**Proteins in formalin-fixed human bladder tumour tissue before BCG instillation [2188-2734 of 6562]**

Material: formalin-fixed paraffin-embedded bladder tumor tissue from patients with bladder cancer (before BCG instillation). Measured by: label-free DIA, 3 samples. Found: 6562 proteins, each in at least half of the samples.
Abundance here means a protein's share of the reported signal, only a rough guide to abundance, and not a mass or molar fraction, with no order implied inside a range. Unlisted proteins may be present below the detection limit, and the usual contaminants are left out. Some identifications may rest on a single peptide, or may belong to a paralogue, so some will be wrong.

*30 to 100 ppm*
  ABCF3 – ATP-binding cassette sub-family F member 3
  ABHD12 – Lysophosphatidylserine lipase ABHD12
  ABHD16A – Phosphatidylserine lipase ABHD16A
  ACOT1 – Acyl-coenzyme A thioesterase 1
  ACOT13 – Acyl-coenzyme A thioesterase 13
  ACP5 – Tartrate-resistant acid phosphatase type 5
  ACTR1B – Beta-centractin
  AGK – Acylglycerol kinase, mitochondrial
  AGO1 – Protein argonaute-1
  AGPS – Alkyldihydroxyacetonephosphate synthase, peroxisomal
  AGT – Angiotensinogen
  AGTRAP – Type-1 angiotensin II receptor-associated protein
  AIDA – Axin interactor, dorsalization-associated protein
  ALDH3A2 – Aldehyde dehydrogenase family 3 member A2
  AMACR – Alpha-methylacyl-CoA racemase
  ANK3 – Ankyrin-3
  ANKS1A – Ankyrin repeat and SAM domain-containing protein 1A
  ANO10 – Anoctamin-10
  AP1G1 – AP-1 complex subunit gamma-1
  AP1M1 – AP-1 complex subunit mu-1
  AP3D1 – AP-3 complex subunit delta-1
  AP3M1 – AP-3 complex subunit mu-1
  AP3S1 – AP-3 complex subunit sigma-1
  APOBEC3C – DNA dC->dU-editing enzyme APOBEC-3C
  APOBEC3G – DNA dC->dU-editing enzyme APOBEC-3G
  APOL1 – Apolipoprotein L1
  ARFGAP2 – ADP-ribosylation factor GTPase-activating protein 2
  ARFGEF1 – Brefeldin A-inhibited guanine nucleotide-exchange protein 1
  ARFGEF2 – Brefeldin A-inhibited guanine nucleotide-exchange protein 2
  ARHGEF7 – Rho guanine nucleotide exchange factor 7
  ARL2 – ADP-ribosylation factor-like protein 2
  ARSA – Arylsulfatase A
  ASB6 – Ankyrin repeat and SOCS box protein 6
  ASL – Argininosuccinate lyase
  ATAD1 – Outer mitochondrial transmembrane helix translocase
  ATP2B1 – Plasma membrane calcium-transporting ATPase 1
  ATP5IF1 – ATPase inhibitor, mitochondrial
  ATP5PF – ATP synthase peripheral stalk subunit F6, mitochondrial
  ATP6V1D – V-type proton ATPase subunit D
  ATP6V1H – V-type proton ATPase subunit H
  BAZ1B – Tyrosine-protein kinase BAZ1B
  BCAS2 – Pre-mRNA-splicing factor SPF27
  BCL2L1 – Bcl-2-like protein 1
  BCL2L13 – Bcl-2-like protein 13
  BHMT – Betaine--homocysteine S-methyltransferase 1
  BIN3 – Bridging integrator 3
  BLOC1S4 – Biogenesis of lysosome-related organelles complex 1 subunit 4
  BRK1 – Protein BRICK1
  BTF3 – Transcription factor BTF3
  C4B – Complement C4-B
  C8B – Complement component C8 beta chain
  C8orf82 – UPF0598 protein C8orf82
  CAMK2G – Calcium/calmodulin-dependent protein kinase type II subunit gamma
  CASK – Peripheral plasma membrane protein CASK
  CASP1 – Caspase-1
  CASP6 – Caspase-6
  CAV1 – Caveolin-1
  CAVIN2 – Caveolae-associated protein 2
  CBFB – Core-binding factor subunit beta
  CCDC22 – Coiled-coil domain-containing protein 22
  CCDC47 – PAT complex subunit CCDC47
  CCZ1B/CCZ1 – Vacuolar fusion protein CCZ1 homolog B
  CD276 – CD276 antigen
  CD36 – Platelet glycoprotein 4
  CD47 – Leukocyte surface antigen CD47
  CD81 – CD81 antigen
  CDC123 – Translation initiation factor eIF2 assembly protein
  CDK4 – Cyclin-dependent kinase 4
  CEACAM7 – Cell adhesion molecule CEACAM7
  CELF2 – CUGBP Elav-like family member 2
  CFAP20 – Cilia- and flagella-associated protein 20
  CFHR1 – Complement factor H-related protein 1
  CHERP – Calcium homeostasis endoplasmic reticulum protein
  CHMP3 – Charged multivesicular body protein 3
  CIAO2B – Cytosolic iron-sulfur assembly component 2B
  CIAPIN1 – Anamorsin
  CISD1 – CDGSH iron-sulfur domain-containing protein 1
  CLDN1 – Claudin-1
  CLDN4 – Claudin-4
  CLIC2 – Chloride intracellular channel protein 2
  CLIC4 – Chloride intracellular channel protein 4
  CLPB – Mitochondrial disaggregase
  CLPTM1 – Putative lipid scramblase CLPTM1
  CNN3 – Calponin-3
  COG6 – Conserved oligomeric Golgi complex subunit 6
  COL5A2 – Collagen alpha-2(V) chain
  COL6A5 – Collagen alpha-5(VI) chain
  COMMD2 – COMM domain-containing protein 2
  COMMD4 – COMM domain-containing protein 4
  COPG2 – Coatomer subunit gamma-2
  COX20 – Cytochrome c oxidase assembly protein COX20, mitochondrial
  CPPED1 – Serine/threonine-protein phosphatase CPPED1
  CPSF3 – Cleavage and polyadenylation specificity factor subunit 3
  CPT1A – Carnitine O-palmitoyltransferase 1, liver isoform
  CPT2 – Carnitine O-palmitoyltransferase 2, mitochondrial
  CREG1 – Protein CREG1
  CRIP1 – Cysteine-rich protein 1
  CROT – Peroxisomal carnitine O-octanoyltransferase
  CRYAB – Alpha-crystallin B chain
  CSNK2A2 – Casein kinase II subunit alpha'
  CTDNEP1 – CTD nuclear envelope phosphatase 1
  CTSE – Cathepsin E
  CUL4A – Cullin-4A
  CYBRD1 – Plasma membrane ascorbate-dependent reductase CYBRD1
  DAP3 – Small ribosomal subunit protein mS29
  DBN1 – Drebrin
  DCAKD – Dephospho-CoA kinase domain-containing protein
  DCTN3 – Dynactin subunit 3
  DCTN6 – Dynactin subunit 6
  DDX19A – ATP-dependent RNA helicase DDX19A
  DDX23 – Probable ATP-dependent RNA helicase DDX23
  DDX46 – Probable ATP-dependent RNA helicase DDX46
  DDX50 – ATP-dependent RNA helicase DDX50
  DENR – Density-regulated protein
  DFFA – DNA fragmentation factor subunit alpha
  DHX29 – ATP-dependent RNA helicase DHX29
  DHX36 – ATP-dependent DNA/RNA helicase DHX36
  DNAAF5 – Dynein axonemal assembly factor 5
  DNAJC10 – DnaJ homolog subfamily C member 10
  DNAJC13 – DnaJ homolog subfamily C member 13
  DNAJC8 – DnaJ homolog subfamily C member 8
  DNAJC9 – DnaJ homolog subfamily C member 9
  DPF2 – Zinc finger protein ubi-d4
  DPY30 – Protein dpy-30 homolog
  DTX3L – E3 ubiquitin-protein ligase DTX3L
  DUSP3 – Dual specificity protein phosphatase 3
  DYNC1LI2 – Cytoplasmic dynein 1 light intermediate chain 2
  EBP – 3-beta-hydroxysteroid-Delta(8),Delta(7)-isomerase
  EIF2A – Eukaryotic translation initiation factor 2A
  EIF2B2 – Translation initiation factor eIF2B subunit beta
  EIF2B4 – Translation initiation factor eIF2B subunit delta
  EIF3J – Eukaryotic translation initiation factor 3 subunit J
  EIF5B – Eukaryotic translation initiation factor 5B
  EMC7 – Endoplasmic reticulum membrane protein complex subunit 7
  EML3 – Echinoderm microtubule-associated protein-like 3
  ENAH – Protein enabled homolog
  ENG – Endoglin
  ENST00000248151_ORF_2_1
  EPB41L2 – Band 4.1-like protein 2
  EPS15L1 – Epidermal growth factor receptor substrate 15-like 1
  ERAP1 – Endoplasmic reticulum aminopeptidase 1
  ESRP2 – Epithelial splicing regulatory protein 2
  EVL – Ena/VASP-like protein
  EXOSC3 – Exosome complex component RRP40
  EXOSC9 – Exosome complex component RRP45
  FAF1 – FAS-associated factor 1
  FAF2 – FAS-associated factor 2
  FAM114A1 – Protein NOXP20
  FAM136A – Protein FAM136A
  FAM83H – Protein FAM83H
  FAM98A – Protein FAM98A
  FAM98C – Protein FAM98C
  FBLN2 – Fibulin-2
  FCGBP – IgGFc-binding protein
  FCGR3A – Low affinity immunoglobulin gamma Fc region receptor III-A
  FCGRT – IgG receptor FcRn large subunit p51
  FDFT1 – Squalene synthase
  FGD3 – FYVE, RhoGEF and PH domain-containing protein 3
  FKBP10 – Peptidyl-prolyl cis-trans isomerase FKBP10
  FKBP11 – Peptidyl-prolyl cis-trans isomerase FKBP11
  FKBP8 – Peptidyl-prolyl cis-trans isomerase FKBP8
  FMR1 – Fragile X messenger ribonucleoprotein 1
  FN3KRP – Ketosamine-3-kinase
  FNTA – Protein farnesyltransferase/geranylgeranyltransferase type-1 subunit alpha
  FXR1 – RNA-binding protein FXR1
  FXYD3 – FXYD domain-containing ion transport regulator 3
  GALK2 – N-acetylgalactosamine kinase
  GALNT3 – Polypeptide N-acetylgalactosaminyltransferase 3
  GALNT7 – N-acetylgalactosaminyltransferase 7
  GATAD2A – Transcriptional repressor p66-alpha
  GBP1 – Guanylate-binding protein 1
  GBP3 – Guanylate-binding protein 3
  GET4 – Golgi to ER traffic protein 4 homolog
  GLA – Alpha-galactosidase A
  GLUL – Glutamine synthetase
  GMFB – Glia maturation factor beta
  GMFG – Glia maturation factor gamma
  GMIP – GEM-interacting protein
  GMPPA – Mannose-1-phosphate guanylyltransferase regulatory subunit alpha
  GNA11 – Guanine nucleotide-binding protein subunit alpha-11
  GNG2 – Guanine nucleotide-binding protein G(I)/G(S)/G(O) subunit gamma-2
  GOLGA2 – Golgin subfamily A member 2
  GOLGA3 – Golgin subfamily A member 3
  GOLPH3L – Golgi phosphoprotein 3-like
  GON7 – EKC/KEOPS complex subunit GON7
  GORASP2 – Golgi reassembly-stacking protein 2
  GOSR1 – Golgi SNAP receptor complex member 1
  GPN1 – GPN-loop GTPase 1
  GPNMB – Transmembrane glycoprotein NMB
  GPX4 – Phospholipid hydroperoxide glutathione peroxidase GPX4
  GRSF1 – G-rich sequence factor 1
  GSTM4 – Glutathione S-transferase Mu 4
  GTF2B – Transcription initiation factor IIB
  GTF2F1 – General transcription factor IIF subunit 1
  GTPBP1 – GTP-binding protein 1
  HCCS – Holocytochrome c-type synthase
  HCLS1 – Hematopoietic lineage cell-specific protein
  HDHD3 – Haloacid dehalogenase-like hydrolase domain-containing protein 3
  HEATR3 – HEAT repeat-containing protein 3
  HECTD3 – E3 ubiquitin-protein ligase HECTD3
  HGH1 – Protein HGH1 homolog
  HGS – Hepatocyte growth factor-regulated tyrosine kinase substrate
  HIF1AN – Hypoxia-inducible factor 1-alpha inhibitor
  HINT1 – Adenosine 5'-monophosphoramidase HINT1
  HK2 – Hexokinase-2
  HLA-H – Putative HLA class I histocompatibility antigen, alpha chain H
  HSDL1 – Inactive hydroxysteroid dehydrogenase-like protein 1
  HSPA14 – Heat shock 70 kDa protein 14
  HVCN1 – Voltage-gated hydrogen channel 1
  ICAM1 – Intercellular adhesion molecule 1
  IDH3B – Isocitrate dehydrogenase [NAD] subunit beta, mitochondrial
  IDH3G – Isocitrate dehydrogenase [NAD] subunit gamma, mitochondrial
  IER3IP1 – Immediate early response 3-interacting protein 1
  IFI16 – Gamma-interferon-inducible protein 16
  IFI30 – Gamma-interferon-inducible lysosomal thiol reductase
  IGHV1-3 – Immunoglobulin heavy variable 1-3
  IGHV3-30/IGHV3-30-5 – Immunoglobulin heavy variable 3-30
  IGKV2D-24/IGKV2-24 – Probable non-functional immunoglobulin kappa variable 2D-24
  IGKV4-1 – Immunoglobulin kappa variable 4-1
  IK – Protein Red
  IL16 – Pro-interleukin-16
  IL4I1 – L-amino-acid oxidase
  IMPA1 – Inositol monophosphatase 1
  IRF3 – Interferon regulatory factor 3
  ITGA1 – Integrin alpha-1
  ITGB6 – Integrin beta-6
  JAM3 – Junctional adhesion molecule C
  JPT1 – Jupiter microtubule associated homolog 1
  KANK2 – KN motif and ankyrin repeat domain-containing protein 2
  KDSR – 3-ketodihydrosphingosine reductase
  KLC1 – Kinesin light chain 1
  KNTC1 – Kinetochore-associated protein 1
  KRTCAP2 – Dolichyl-diphosphooligosaccharide--protein glycosyltransferase subunit KCP2
  KTN1 – Kinectin
  KYNU – Kynureninase
  LAMA4 – Laminin subunit alpha-4
  LDAH – Lipid droplet-associated hydrolase
  LIN7A – Protein lin-7 homolog A
  LNPEP – Leucyl-cystinyl aminopeptidase
  LRRC57 – Leucine-rich repeat-containing protein 57
  LSM1 – U6 snRNA-associated Sm-like protein LSm1
  LSM12 – Protein LSM12
  LSM14A – Protein LSM14 homolog A
  LSM7 – U6 snRNA-associated Sm-like protein LSm7
  LY6D – Lymphocyte antigen 6D
  LYPLAL1 – Lysophospholipase-like protein 1
  MAN2B1 – Lysosomal alpha-mannosidase
  MAPK14 – Mitogen-activated protein kinase 14
  MARCHF5 – E3 ubiquitin-protein ligase MARCHF5
  MEAK7 – MTOR-associated protein MEAK7
  MECP2 – Methyl-CpG-binding protein 2
  METAP1 – Methionine aminopeptidase 1
  MFN1 – Mitofusin-1
  MMAB – Corrinoid adenosyltransferase MMAB
  MMP14 – Matrix metalloproteinase-14
  MMP8 – Neutrophil collagenase
  MMS19 – MMS19 nucleotide excision repair protein homolog
  MMUT – Methylmalonyl-CoA mutase, mitochondrial
  MRPL15 – Large ribosomal subunit protein uL15m
  MRPL21 – Large ribosomal subunit protein bL21m
  MRPL22 – Large ribosomal subunit protein uL22m
  MRPL24 – Large ribosomal subunit protein uL24m
  MRPL39 – Large ribosomal subunit protein mL39
  MRPL4 – Large ribosomal subunit protein uL4m
  MRPL43 – Large ribosomal subunit protein mL43
  MRPL44 – Large ribosomal subunit protein mL44
  MRPL45 – Large ribosomal subunit protein mL45
  MRPL49 – Large ribosomal subunit protein mL49
  MRPL54 – Large ribosomal subunit protein mL54
  MRPL58 – Large ribosomal subunit protein mL62
  MRPS18A – Large ribosomal subunit protein mL66
  MRPS21 – Small ribosomal subunit protein bS21m
  MRPS22 – Small ribosomal subunit protein mS22
  MRPS27 – Small ribosomal subunit protein mS27
  MRPS9 – Small ribosomal subunit protein uS9m
  MRRF – Ribosome-recycling factor, mitochondrial
  MSH6 – DNA mismatch repair protein Msh6
  MTAP – S-methyl-5'-thioadenosine phosphorylase
  MTCH1 – Mitochondrial carrier homolog 1
  MTPN – Myotrophin
  MTREX – Exosome RNA helicase MTR4
  MVB12A – Multivesicular body subunit 12A
  MYD88 – Myeloid differentiation primary response protein MyD88
  MYO1D – Unconventional myosin-Id
  MYO1F – Unconventional myosin-If
  NAE1 – NEDD8-activating enzyme E1 regulatory subunit
  NAPG – Gamma-soluble NSF attachment protein
  NCCRP1 – F-box only protein 50
  NCF1 – Neutrophil cytosol factor 1
  NCOA5 – Nuclear receptor coactivator 5
  NDUFA3 – NADH dehydrogenase [ubiquinone] 1 alpha subcomplex subunit 3
  NDUFA6 – NADH dehydrogenase [ubiquinone] 1 alpha subcomplex subunit 6
  NDUFAF3 – NADH dehydrogenase [ubiquinone] 1 alpha subcomplex assembly factor 3
  NDUFB3 – NADH dehydrogenase [ubiquinone] 1 beta subcomplex subunit 3
  NECTIN2 – Nectin-2
  NEDD4L – E3 ubiquitin-protein ligase NEDD4-like
  NEK7 – Serine/threonine-protein kinase Nek7
  NFYC – Nuclear transcription factor Y subunit gamma
  NHERF1 – Na(+)/H(+) exchange regulatory cofactor NHE-RF1
  NLRP2 – NACHT, LRR and PYD domains-containing protein 2
  NME3 – Nucleoside diphosphate kinase 3
  NME7 – Nucleoside diphosphate kinase homolog 7
  NMNAT1 – Nicotinamide/nicotinic acid mononucleotide adenylyltransferase 1
  NNMT – Nicotinamide N-methyltransferase
  NOD1 – Nucleotide-binding oligomerization domain-containing protein 1
  NOMO3/NOMO1/NOMO2 – BOS complex subunit NOMO3
  NPEPL1 – Probable aminopeptidase NPEPL1
  NRBP1 – Nuclear receptor-binding protein
  NTPCR – Cancer-related nucleoside-triphosphatase
  NUDT19 – Acyl-coenzyme A diphosphatase NUDT19
  NUDT2 – Bis(5'-nucleosyl)-tetraphosphatase [asymmetrical]
  NUDT4 – Diphosphoinositol polyphosphate phosphohydrolase 2
  NUDT5 – ADP-sugar pyrophosphatase
  NUP133 – Nuclear pore complex protein Nup133
  NUP155 – Nuclear pore complex protein Nup155
  NUP160 – Nuclear pore complex protein Nup160
  NUP205 – Nuclear pore complex protein Nup205
  NUP54 – Nucleoporin p54
  OAS2 – 2'-5'-oligoadenylate synthase 2
  OGFR – Opioid growth factor receptor
  OSBPL8 – Oxysterol-binding protein-related protein 8
  OSGEP – tRNA N6-adenosine threonylcarbamoyltransferase
  OXCT1 – Succinyl-CoA:3-ketoacid coenzyme A transferase 1, mitochondrial
  PAK1 – Serine/threonine-protein kinase PAK 1
  PAK2 – Serine/threonine-protein kinase PAK 2
  PARP9 – Protein mono-ADP-ribosyltransferase PARP9
  PARVA – Alpha-parvin
  PCCB – Propionyl-CoA carboxylase beta chain, mitochondrial
  PCYOX1L – Prenylcysteine oxidase 1-like
  PCYT1A – Choline-phosphate cytidylyltransferase A
  PCYT2 – Ethanolamine-phosphate cytidylyltransferase
  PDE12 – 2',5'-phosphodiesterase 12
  PDIA5 – Protein disulfide-isomerase A5
  PDLIM3 – PDZ and LIM domain protein 3
  PDLIM4 – PDZ and LIM domain protein 4
  PDP1 – [Pyruvate dehydrogenase [acetyl-transferring]]-phosphatase 1, mitochondrial
  PDS5A – Sister chromatid cohesion protein PDS5 homolog A
  PELP1 – Proline-, glutamic acid- and leucine-rich protein 1
  PFAS – Phosphoribosylformylglycinamidine synthase
  PFKFB3 – 6-phosphofructo-2-kinase/fructose-2,6-bisphosphatase 3
  PGLYRP2 – N-acetylmuramoyl-L-alanine amidase
  PIEZO1 – Piezo-type mechanosensitive ion channel component 1
  PIN1 – Peptidyl-prolyl cis-trans isomerase NIMA-interacting 1
  PIP4K2A – Phosphatidylinositol 5-phosphate 4-kinase type-2 alpha
  PIP4K2C – Phosphatidylinositol 5-phosphate 4-kinase type-2 gamma
  PITPNA – Phosphatidylinositol transfer protein alpha isoform
  PKN1 – Serine/threonine-protein kinase N1
  PKN2 – Serine/threonine-protein kinase N2
  PKP3 – Plakophilin-3
  PLAA – Phospholipase A-2-activating protein
  PLCB3 – 1-phosphatidylinositol 4,5-bisphosphate phosphodiesterase beta-3
  PLCH1 – 1-phosphatidylinositol 4,5-bisphosphate phosphodiesterase eta-1
  PLEKHO2 – Pleckstrin homology domain-containing family O member 2
  PLOD3 – Multifunctional procollagen lysine hydroxylase and glycosyltransferase LH3
  PMM1 – Phosphomannomutase 1
  PMPCB – Mitochondrial-processing peptidase subunit beta
  PNN – Pinin
  PNPLA6 – Patatin-like phospholipase domain-containing protein 6
  PNPT1 – Polyribonucleotide nucleotidyltransferase 1, mitochondrial
  POLDIP2 – Polymerase delta-interacting protein 2
  POLDIP3 – Polymerase delta-interacting protein 3
  PON1 – Serum paraoxonase/arylesterase 1
  PPA2 – Inorganic pyrophosphatase 2, mitochondrial
  PPID – Peptidyl-prolyl cis-trans isomerase D
  PPIG – Peptidyl-prolyl cis-trans isomerase G
  PPM1A – Protein phosphatase 1A
  PPM1B – Protein phosphatase 1B
  PPP1R12A – Protein phosphatase 1 regulatory subunit 12A
  PPP1R3G – Protein phosphatase 1 regulatory subunit 3G
  PPP2R5D – Serine/threonine-protein phosphatase 2A 56 kDa regulatory subunit delta isoform
  PPP6C – Serine/threonine-protein phosphatase 6 catalytic subunit
  PPP6R2 – Serine/threonine-protein phosphatase 6 regulatory subunit 2
  PPRC1 – Peroxisome proliferator-activated receptor gamma coactivator-related protein 1
  PREB – Guanine nucleotide-exchange factor SEC12
  PRKAG1 – 5'-AMP-activated protein kinase subunit gamma-1
  PRKRA – Interferon-inducible double-stranded RNA-dependent protein kinase activator A
  PROCR – Endothelial protein C receptor
  PRPF3 – U4/U6 small nuclear ribonucleoprotein Prp3
  PRPF38A – Pre-mRNA-splicing factor 38A
  PSIP1 – PC4 and SFRS1-interacting protein
  PTDSS1 – Phosphatidylserine synthase 1
  PTGES – Prostaglandin E synthase
  PTGES2 – Prostaglandin E synthase 2
  PTGS1 – Prostaglandin G/H synthase 1
  PTPN11 – Tyrosine-protein phosphatase non-receptor type 11
  PTPRF – Receptor-type tyrosine-protein phosphatase F
  PTRH2 – Peptidyl-tRNA hydrolase 2, mitochondrial
  PUM1 – Pumilio homolog 1
  PYCR3 – Pyrroline-5-carboxylate reductase 3
  Q6ZSR9 – Uncharacterized protein FLJ45252
  QPCTL – Glutaminyl-peptide cyclotransferase-like protein
  QTRT1 – Queuine tRNA-ribosyltransferase catalytic subunit 1
  RAB12 – Ras-related protein Rab-12
  RAB23 – Ras-related protein Rab-23
  RAB27B – Ras-related protein Rab-27B
  RAB34 – Ras-related protein Rab-34
  RAB3GAP2 – Rab3 GTPase-activating protein non-catalytic subunit
  RAB4A – Ras-related protein Rab-4A
  RAB9A – Ras-related protein Rab-9A
  RABIF – Guanine nucleotide exchange factor MSS4
  RAD21 – Double-strand-break repair protein rad21 homolog
  RAD50 – DNA repair protein RAD50
  RAI14 – Ankycorbin
  RALA – Ras-related protein Ral-A
  RANBP3 – Ran-binding protein 3
  RANBP6 – Ran-binding protein 6
  RAP1A – Ras-related protein Rap-1A
  RARRES1 – Retinoic acid receptor responder protein 1
  RAVER1 – Ribonucleoprotein PTB-binding 1
  RBBP7 – Histone-binding protein RBBP7
  RBM17 – Splicing factor 45
  RBP1 – Retinol-binding protein 1
  RCN2 – Reticulocalbin-2
  RCN3 – Reticulocalbin-3
  RDH14 – Retinol dehydrogenase 14
  REEP6 – Receptor expression-enhancing protein 6
  RFC5 – Replication factor C subunit 5
  RHEB – GTP-binding protein Rheb
  RIC8A – Chaperone Ric-8A
  RIGI – Antiviral innate immune response receptor RIG-I
  RNASET2 – Ribonuclease T2
  RNF2 – E3 ubiquitin-protein ligase RING2
  RPE – Ribulose-phosphate 3-epimerase
  RPIA – Ribose-5-phosphate isomerase
  RPS6KA3 – Ribosomal protein S6 kinase alpha-3
  RRAGA – Ras-related GTP-binding protein A
  RRS1 – Ribosome biogenesis regulatory protein homolog
  RTCA – RNA 3'-terminal phosphate cyclase
  RTN3 – Reticulon-3
  SAA4 – Serum amyloid A-4 protein
  SAP18 – Histone deacetylase complex subunit SAP18
  SARS2 – Serine--tRNA ligase, mitochondrial
  SDCBP – Syntenin-1
  SEC23IP – SEC23-interacting protein
  SEC24B – Protein transport protein Sec24B
  SEC63 – Translocation protein SEC63 homolog
  SEH1L – Nucleoporin SEH1
  SELENOT – Thioredoxin reductase-like selenoprotein T
  SERPINA4 – Kallistatin
  SERPINB5 – Serpin B5
  SF3A2 – Splicing factor 3A subunit 2
  SF3B4 – Splicing factor 3B subunit 4
  SGTA – Small glutamine-rich tetratricopeptide repeat-containing protein alpha
  SLC25A10 – Mitochondrial dicarboxylate carrier
  SLC25A20 – Mitochondrial carnitine/acylcarnitine carrier protein
  SLC27A4 – Long-chain fatty acid transport protein 4
  SLC30A7 – Zinc transporter 7
  SLC50A1 – Sugar transporter SWEET1
  SLF1 – SMC5-SMC6 complex localization factor protein 1
  SLFN5 – Schlafen family member 5
  SMAP1 – Stromal membrane-associated protein 1
  SMARCA4 – SWI/SNF-related matrix-associated actin-dependent regulator of chromatin subfamily A member 4
  SMARCC2 – SWI/SNF complex subunit SMARCC2
  SMC1A – Structural maintenance of chromosomes protein 1A
  SMC3 – Structural maintenance of chromosomes protein 3
  SMN1 – Survival motor neuron protein
  SMNDC1 – Survival of motor neuron-related-splicing factor 30
  SNRPC – U1 small nuclear ribonucleoprotein C
  SNX17 – Sorting nexin-17
  SNX27 – Sorting nexin-27
  SNX4 – Sorting nexin-4
  SORBS1 – Sorbin and SH3 domain-containing protein 1
  SORBS2 – Sorbin and SH3 domain-containing protein 2
  SORT1 – Sortilin
  SPR – Sepiapterin reductase
  SPRYD4 – SPRY domain-containing protein 4
  SRP54 – Signal recognition particle subunit SRP54
  SRP68 – Signal recognition particle subunit SRP68
  SRP72 – Signal recognition particle subunit SRP72
  SRPX – Sushi repeat-containing protein SRPX
  SRSF11 – Serine/arginine-rich splicing factor 11
  STAB1 – Stabilin-1
  STARD10 – START domain-containing protein 10
  STEAP3 – Metalloreductase STEAP3
  STIM1 – Stromal interaction molecule 1
  STK10 – Serine/threonine-protein kinase 10
  STK4 – Serine/threonine-protein kinase 4
  STUB1 – E3 ubiquitin-protein ligase CHIP
  SUCLA2 – Succinate--CoA ligase [ADP-forming] subunit beta, mitochondrial
  SULT1A1 – Sulfotransferase 1A1
  SUMO1 – Small ubiquitin-related modifier 1
  SUPT4H1 – Transcription elongation factor SPT4
  TAF15 – TATA-binding protein-associated factor 2N
  TBC1D2 – TBC1 domain family member 2A
  TBCC – Tubulin-specific chaperone C
  TBCEL – Tubulin-specific chaperone cofactor E-like protein
  TBL1XR1 – F-box-like/WD repeat-containing protein TBL1XR1
  TERF2 – Telomeric repeat-binding factor 2
  TFB2M – Dimethyladenosine transferase 2, mitochondrial
  TGFBRAP1 – Transforming growth factor-beta receptor-associated protein 1
  THOC2 – THO complex subunit 2
  TIMM44 – Mitochondrial import inner membrane translocase subunit TIM44
  TIMM8B – Mitochondrial import inner membrane translocase subunit Tim8 B
  TIPRL – TIP41-like protein
  TM9SF4 – Transmembrane 9 superfamily member 4
  TMEM30B – Cell cycle control protein 50B
  TMEM41A – Transmembrane protein 41A
  TOMM20 – Mitochondrial import receptor subunit TOM20 homolog
  TOMM6 – Mitochondrial import receptor subunit TOM6 homolog
  TP53BP1 – TP53-binding protein 1
  TPM2 – Tropomyosin beta chain
  TRADD – Tumor necrosis factor receptor type 1-associated DEATH domain protein
  TRAPPC1 – Trafficking protein particle complex subunit 1
  TRAPPC5 – Trafficking protein particle complex subunit 5
  TRIQK – Triple QxxK/R motif-containing protein
  TRMT10C – tRNA methyltransferase 10 homolog C
  TRMT61A – tRNA (adenine(58)-N(1))-methyltransferase catalytic subunit TRMT61A
  TRNT1 – CCA tRNA nucleotidyltransferase 1, mitochondrial
  TSG101 – Tumor susceptibility gene 101 protein
  TSNAX – Translin-associated protein X
  TSPAN31 – Tetraspanin-31
  TSR2 – Pre-rRNA-processing protein TSR2 homolog
  TTC38 – Tetratricopeptide repeat protein 38
  TTC9C – Tetratricopeptide repeat protein 9C
  TUBB3 – Tubulin beta-3 chain
  TUT7 – Terminal uridylyltransferase 7
  U2SURP – U2 snRNP-associated SURP motif-containing protein
  UBE2G1 – Ubiquitin-conjugating enzyme E2 G1
  UBE2L6 – Ubiquitin/ISG15-conjugating enzyme E2 L6
  UBE2Z – Ubiquitin-conjugating enzyme E2 Z
  UBQLN2 – Ubiquilin-2
  UBXN4 – UBX domain-containing protein 4
  UBXN6 – UBX domain-containing protein 6
  UFM1 – Ubiquitin-fold modifier 1
  UPK1A – Uroplakin-1a
  UQCC1 – Ubiquinol-cytochrome c reductase complex assembly factor 1
  UROD – Uroporphyrinogen decarboxylase
  USP10 – Ubiquitin carboxyl-terminal hydrolase 10
  USP28 – Ubiquitin carboxyl-terminal hydrolase 28
  USP9X – Ubiquitin carboxyl-terminal hydrolase 9X
  VAMP8 – Vesicle-associated membrane protein 8
  VKORC1 – Vitamin K epoxide reductase complex subunit 1
  VPS13C – Intermembrane lipid transfer protein VPS13C
  VPS26B – Vacuolar protein sorting-associated protein 26B
  VPS33A – Vacuolar protein sorting-associated protein 33A
  VPS37C – Vacuolar protein sorting-associated protein 37C
  VPS45 – Vacuolar protein sorting-associated protein 45
  VSIG2 – V-set and immunoglobulin domain-containing protein 2
  WASHC4 – WASH complex subunit 4
  WASL – Actin nucleation-promoting factor WASL
  XPO7 – Exportin-7
  ZBTB8OS – Protein archease
  ZFPL1 – Zinc finger protein-like 1
  ZFR – Zinc finger RNA-binding protein
  ZMPSTE24 – CAAX prenyl protease 1 homolog
  ZNF207 – BUB3-interacting and GLEBS motif-containing protein ZNF207
  ZPR1 – Zinc finger protein ZPR1